Streptomyces coelicolor Nudix hydrolase domain-containing protein (SCO1775)

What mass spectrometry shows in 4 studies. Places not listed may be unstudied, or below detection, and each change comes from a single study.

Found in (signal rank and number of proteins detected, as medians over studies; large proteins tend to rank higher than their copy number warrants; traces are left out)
cultured cells  rank 660 of 1900 (4 studies, 540 to 760)

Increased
41 h vs 29 h after inoculation (after vs before phosphate depletion) — mycelium of Streptomyces coelicolor M145 from batch fermentations — 2x (n=3)

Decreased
strain 2H1I vs wild type — Streptomyces coelicolor colonies grown on SFM agar — 2x (n=3)
strain 9H1A vs wild type — Streptomyces coelicolor colonies grown on SFM agar — 1.9x (n=3)